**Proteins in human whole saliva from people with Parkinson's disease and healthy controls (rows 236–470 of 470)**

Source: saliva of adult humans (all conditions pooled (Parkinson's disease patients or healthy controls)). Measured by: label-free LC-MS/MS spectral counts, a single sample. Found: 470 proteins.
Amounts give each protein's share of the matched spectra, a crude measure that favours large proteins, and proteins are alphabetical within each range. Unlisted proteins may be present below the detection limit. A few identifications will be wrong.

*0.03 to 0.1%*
gene,protein id,name
ACO2,Q99798,"Aconitate hydratase, mitochondrial"
AFM,P43652,Afamin
AKR1A1,P14550,Aldo-keto reductase family 1 member A1
AKR1B10,O60218,Aldo-keto reductase family 1 member B10
ALDH1A1,P00352,Aldehyde dehydrogenase 1A1
ANXA11,P50995,Annexin A11
ANXA4,P09525,Annexin A4
ANXA5,P08758,Annexin A5
ANXA8,P13928,Annexin A8
APMAP,Q9HDC9,Adipocyte plasma membrane-associated protein
APOB,P04114,Apolipoprotein B-100
APRT,P07741,Adenine phosphoribosyltransferase
ARG1,P05089,Arginase-1
ARPC1B,O15143,Actin-related protein 2/3 complex subunit 1B
ARPC3,O15145,Actin-related protein 2/3 complex subunit 3
AZU1,P20160,Azurocidin
BPI,P17213,Bactericidal permeability-increasing protein
BST1,Q10588,ADP-ribosyl cyclase/cyclic ADP-ribose hydrolase 2
C4BPA,P04003,C4b-binding protein alpha chain
CA2,P00918,Carbonic anhydrase 2
CALM1,P0DP23,Calmodulin-1
CANX,P27824,Calnexin
CAPG,P40121,Macrophage-capping protein
CAPNS1,P04632,Calpain small subunit 1
CCT5,P48643,T-complex protein 1 subunit epsilon
CD55,P08174,Complement decay-accelerating factor
CD59,P13987,CD59 glycoprotein
CD63,P08962,CD63 antigen
CFB,P00751,Complement factor B
CFL1,P23528,Cofilin-1
CLIC3,O95833,Chloride intracellular channel protein 3
CNDP2,Q96KP4,Cytosolic non-specific dipeptidase
CPNE3,O75131,Copine-3
CRABP2,P29373,Cellular retinoic acid-binding protein 2
CS,O75390,"Citrate synthase, mitochondrial"
CTSB,P07858,Cathepsin B
CTSD,P07339,Cathepsin D
CYRIB,Q9NUQ9,CYFIP-related Rac1 interactor B
DEFA3,P59666,Neutrophil defensin 3
DSC1,Q08554,Desmocollin-1
DYNC1H1,Q14204,Cytoplasmic dynein 1 heavy chain 1
EFHD2,Q96C19,EF-hand domain-containing protein D2
EIF4A1,P60842,Eukaryotic initiation factor 4A-I
EML2,O95834,Echinoderm microtubule-associated protein-like 2
EPS8L1,Q8TE68,Epidermal growth factor receptor kinase substrate 8-like protein 1
ERP44,Q9BS26,Endoplasmic reticulum resident protein 44
FGA,P02671,Fibrinogen alpha chain
FLG,P20930,Filaggrin
GANAB,Q14697,Neutral alpha-glucosidase AB
GCA,P28676,Grancalcin
GFUS,Q13630,GDP-L-fucose synthase
GGCT,O75223,Gamma-glutamylcyclotransferase
GLOD4,Q9HC38,Glyoxalase domain-containing protein 4
GLTP,Q9NZD2,Glycolipid transfer protein
GLUD1,P00367,"Glutamate dehydrogenase 1, mitochondrial"
GLUL,P15104,Glutamine synthetase
GNAI2,P04899,Guanine nucleotide-binding protein G(i) subunit alpha-2
GNB2,P62879,Guanine nucleotide-binding protein G(I)/G(S)/G(T) subunit beta-2
GOLM1,Q8NBJ4,Golgi membrane protein 1
GSS,P48637,Glutathione synthetase
GSTM5,P46439,Glutathione S-transferase Mu 5
H2AZ1,P0C0S5,Histone H2A.Z
H2BC26,Q8N257,Histone H2B type 3-B
H4C1,P62805,Histone H4
HADHA,P40939,"Trifunctional enzyme subunit alpha, mitochondrial"
HARS1,P12081,"Histidine--tRNA ligase, cytoplasmic"
HBD,P02042,Hemoglobin subunit delta
HDGF,P51858,Hepatoma-derived growth factor
HEXA,P06865,Beta-hexosaminidase subunit alpha
HNRNPA2B1,P22626,Heterogeneous nuclear ribonucleoproteins A2/B1
HNRNPK,P61978,Heterogeneous nuclear ribonucleoprotein K
HSPA9,P38646,"Stress-70 protein, mitochondrial"
IGLV3-19,P01714,Immunoglobulin lambda variable 3-19
JUP,P14923,Junction plakoglobin
KLK13,Q9UKR3,Kallikrein-13
KPNB1,Q14974,Importin subunit beta-1
KRT17,Q04695,"Keratin, type I cytoskeletal 17"
KRT6B,P04259,"Keratin, type II cytoskeletal 6B"
LRG1,P02750,Leucine-rich alpha-2-glycoprotein
LYPD3,O95274,Ly6/PLAUR domain-containing protein 3
MARCKS,P29966,Myristoylated alanine-rich C-kinase substrate
MDH1,P40925,"Malate dehydrogenase, cytoplasmic"
MTHFD1,P11586,"C-1-tetrahydrofolate synthase, cytoplasmic"
MVP,Q14764,Major vault protein
MYH14,Q7Z406,Myosin-14
MYL12A,P19105,Myosin regulatory light chain 12A
NAGK,Q9UJ70,N-acetyl-D-glucosamine kinase
NCF1B,A6NI72,Putative neutrophil cytosol factor 1B
NIBAN2,Q96TA1,Protein Niban 2
NPC2,P61916,NPC intracellular cholesterol transporter 2
NUCB1,Q02818,Nucleobindin-1
ORM1,P02763,Alpha-1-acid glycoprotein 1
ORM2,P19652,Alpha-1-acid glycoprotein 2
PADI4,Q9UM07,Protein-arginine deiminase type-4
PARK7,Q99497,Parkinson disease protein 7
PDIA4,P13667,Protein disulfide-isomerase A4
PDIA6,Q15084,Protein disulfide-isomerase A6
PFKL,P17858,"ATP-dependent 6-phosphofructokinase, liver type"
PFKP,Q01813,"ATP-dependent 6-phosphofructokinase, platelet type"
PLG,P00747,Plasminogen
PPA1,Q15181,Inorganic pyrophosphatase
PPP2R1A,P30153,Serine/threonine-protein phosphatase 2A 65 kDa regulatory subunit A alpha isoform
PRDX2,P32119,Peroxiredoxin-2
PREP,P48147,Prolyl endopeptidase
PRKCSH,P14314,Glucosidase 2 subunit beta
PRSS27,Q9BQR3,Serine protease 27
PSMA7,O14818,Proteasome subunit alpha type-7
PSMD12,O00232,26S proteasome non-ATPase regulatory subunit 12
PTGR1,Q14914,Prostaglandin reductase 1
PTPRC,P08575,Receptor-type tyrosine-protein phosphatase C
PYCARD,Q9ULZ3,Apoptosis-associated speck-like protein containing a CARD
RAB11B,Q15907,Ras-related protein Rab-11B
RAB7A,P51149,Ras-related protein Rab-7a
RAN,P62826,GTP-binding nuclear protein Ran
RNASE4,P34096,Ribonuclease 4
RNASET2,O00584,Ribonuclease T2
RNH1,P13489,Ribonuclease inhibitor
RNPEP,Q9H4A4,Aminopeptidase B
RPS6,P62753,Small ribosomal subunit protein eS6
S100A10,P60903,Protein S100-A10
S100A12,P80511,Protein S100-A12
S100A14,Q9HCY8,Protein S100-A14
S100A16,Q96FQ6,Protein S100-A16
S100A2,P29034,Protein S100-A2
S100A6,P06703,Protein S100-A6
S100P,P25815,Protein S100-P
SBSN,Q6UWP8,Suprabasin
SCEL,O95171,Sciellin
SCIN,Q9Y6U3,Scinderin
SERPINA3,P01011,Alpha-1-antichymotrypsin
SERPINB2,P05120,Plasminogen activator inhibitor 2
SERPINB4,P48594,Serpin B4
SERPINB6,P35237,Serpin B6
SERPINC1,P01008,Antithrombin-III
SH3BGRL,O75368,Adapter SH3BGRL
SPINT1,O43278,Kunitz-type protease inhibitor 1
ST13P5,Q8NFI4,Putative protein FAM10A5
STIP1,P31948,Stress-induced-phosphoprotein 1
STOM,P27105,Stomatin
SYNCRIP,O60506,Heterogeneous nuclear ribonucleoprotein Q
TCP1,P17987,T-complex protein 1 subunit alpha
TIMP1,P01033,Metalloproteinase inhibitor 1
TLN1,Q9Y490,Talin-1
TMPRSS11D,O60235,Transmembrane protease serine 11D
TPM3,P06753,Tropomyosin alpha-3 chain
TPT1,P13693,Translationally-controlled tumor protein
TRIM29,Q14134,Tripartite motif-containing protein 29
TTLL12,Q14166,Tubulin--tyrosine ligase-like protein 12
TUBA4A,P68366,Tubulin alpha-4A chain
TUBB4B,P68371,Tubulin beta-4B chain
TXNL1,O43396,Thioredoxin-like protein 1
UBE2N,P61088,Ubiquitin-conjugating enzyme E2 N
UBE2V2,Q15819,Ubiquitin-conjugating enzyme E2 variant 2
VCL,P18206,Vinculin
VTN,P04004,Vitronectin
WDR1,O75083,WD repeat-containing protein 1
YWHAG,P61981,14-3-3 protein gamma
YWHAQ,P27348,14-3-3 protein theta

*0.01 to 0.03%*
symbol,accession,description
ALDH7A1,P49419,Alpha-aminoadipic semialdehyde dehydrogenase
APEH,P13798,Acylamino-acid-releasing enzyme
APOC1,P02654,Apolipoprotein C-I
ARPC1A,Q92747,Actin-related protein 2/3 complex subunit 1A
ARPC4,P59998,Actin-related protein 2/3 complex subunit 4
ATP5F1A,P25705,"ATP synthase F(1) complex subunit alpha, mitochondrial"
ATP5F1B,P06576,"ATP synthase F(1) complex subunit beta, mitochondrial"
BLVRA,P53004,Biliverdin reductase A
CALB2,P22676,Calretinin
CAPN2,P17655,Calpain-2 catalytic subunit
CAPZA1,P52907,F-actin-capping protein subunit alpha-1
CCT3,P49368,T-complex protein 1 subunit gamma
CCT7,Q99832,T-complex protein 1 subunit eta
CEACAM5,P06731,Cell adhesion molecule CEACAM5
CYCS,P99999,Cytochrome c
CYFIP1,Q7L576,Cytoplasmic FMR1-interacting protein 1
DCXR,Q7Z4W1,L-xylulose reductase
ELANE,P08246,Neutrophil elastase
FKBP1A,P62942,Peptidyl-prolyl cis-trans isomerase FKBP1A
GALE,Q14376,UDP-glucose 4-epimerase
GARS1,P41250,Glycine--tRNA ligase
GSTM3,P21266,Glutathione S-transferase Mu 3
H3-3A,P84243,Histone H3.3
HEBP2,Q9Y5Z4,Heme-binding protein 2
HK3,P52790,Hexokinase-3
HMGB2,P26583,High mobility group protein B2
HMGCS1,Q01581,"Hydroxymethylglutaryl-CoA synthase, cytoplasmic"
HNRNPCL1,O60812,Heterogeneous nuclear ribonucleoprotein C-like 1
HRG,P04196,Histidine-rich glycoprotein
HYOU1,Q9Y4L1,Hypoxia up-regulated protein 1
IDH2,P48735,"Isocitrate dehydrogenase [NADP], mitochondrial"
IGHV3-15,A0A0B4J1V0,Immunoglobulin heavy variable 3-15
IGHV3-74,A0A0B4J1X5,Immunoglobulin heavy variable 3-74
IGHV5-10-1,A0A0J9YXX1,Immunoglobulin heavy variable 5-10-1
IGKV2D-24,A0A075B6R9,Probable non-functional immunoglobulin kappa variable 2D-24
IGLV3-9,A0A075B6K5,Immunoglobulin lambda variable 3-9
IMPDH2,P12268,Inosine-5'-monophosphate dehydrogenase 2
KRT15,P19012,"Keratin, type I cytoskeletal 15"
KRT19,P08727,"Keratin, type I cytoskeletal 19"
LAD1,O00515,Ladinin-1
LAP3,P28838,Cytosol aminopeptidase
LMNA,P02545,Prelamin-A/C
NAPRT,Q6XQN6,Nicotinate phosphoribosyltransferase
NME1,P15531,Nucleoside diphosphate kinase A
NUDT5,Q9UKK9,ADP-sugar pyrophosphatase
PAICS,P22234,Bifunctional phosphoribosylaminoimidazole carboxylase/phosphoribosylaminoimidazole succinocarboxamide synthetase
PAM,P19021,Peptidyl-glycine alpha-amidating monooxygenase
PKP1,Q13835,Plakophilin-1
PLBD1,Q6P4A8,Phospholipase B-like 1
PPP1CA,P62136,Serine/threonine-protein phosphatase PP1-alpha catalytic subunit
PPP2CA,P67775,Serine/threonine-protein phosphatase 2A catalytic subunit alpha isoform
PSMA3,P25788,Proteasome subunit alpha type-3
PSMB5,P28074,Proteasome subunit beta type-5
PSMC2,P35998,26S proteasome regulatory subunit 7
PSMC3,P17980,26S proteasome regulatory subunit 6A
PSME2,Q9UL46,Proteasome activator complex subunit 2
PTMA,P06454,Prothymosin alpha
PTPA,Q15257,Serine/threonine-protein phosphatase 2A activator
RAB10,P61026,Ras-related protein Rab-10
RAB2A,P61019,Ras-related protein Rab-2A
RAB5A,P20339,Ras-related protein Rab-5A
RETN,Q9HD89,Resistin
RHOA,P61586,Transforming protein RhoA
RNASE3,P12724,Eosinophil cationic protein
RP2,O75695,Protein XRP2
RPS3,P23396,Small ribosomal subunit protein uS3
SARS1,P49591,"Serine--tRNA ligase, cytoplasmic"
SELENBP1,Q13228,Methanethiol oxidase
SERPING1,P05155,Plasma protease C1 inhibitor
SLC2A14,Q8TDB8,"Solute carrier family 2, facilitated glucose transporter member 14"
SLC4A1,P02730,Band 3 anion transport protein
TMOD3,Q9NYL9,Tropomodulin-3
TPPP3,Q9BW30,Tubulin polymerization-promoting protein family member 3
UFM1,P61960,Ubiquitin-fold modifier 1
UGDH,O60701,UDP-glucose 6-dehydrogenase
USP5,P45974,Ubiquitin carboxyl-terminal hydrolase 5
VNN2,O95498,Pantetheine hydrolase VNN2